Title: Oryza sativa Pyrophosphate--fructose 6-phosphate 1-phosphotransferase subunit beta (PFP-BETA)

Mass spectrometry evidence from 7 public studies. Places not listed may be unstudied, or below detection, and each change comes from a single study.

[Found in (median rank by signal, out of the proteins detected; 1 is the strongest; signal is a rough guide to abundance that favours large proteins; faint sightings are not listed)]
seed | rank 180 of 6000 (1 study)
cultured cells | rank 150 of 1900 (1 study)
seedling | rank 470 of 4200 (1 study)
leaf | rank 1000 of 7700 (4 studies, 120 to 3100)

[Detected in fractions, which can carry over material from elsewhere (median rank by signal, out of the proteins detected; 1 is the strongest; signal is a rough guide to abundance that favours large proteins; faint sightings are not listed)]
etiolated seedling, plasma membrane | rank 300 of 1500 (1 study)
leaf sheath, plasma membrane | rank 390 of 1900 (1 study)
leaf, plasma membrane | rank 430 of 2000 (1 study)